# Burkholderia cenocepacia petC (Cytochrome c1) [B4E6Q2]

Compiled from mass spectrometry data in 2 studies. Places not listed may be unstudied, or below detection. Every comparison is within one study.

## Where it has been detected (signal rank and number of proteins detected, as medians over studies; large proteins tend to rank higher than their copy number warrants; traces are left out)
  cultured cells: no. 590 of 2200 (2 studies, 460 to 720)

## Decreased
  Burkholderia cenocepacia K56-2 whole cells grown in LB; pglL deletion vs wild type: 1.7-fold (n=5)
  Burkholderia cenocepacia K56-2 whole cells grown in LB; OGC deletion vs wild type: 1.8-fold (n=5)
  Burkholderia cenocepacia K56-2 whole cells grown in LB; pglL and OGC double deletion vs wild type: 1.7-fold (n=5)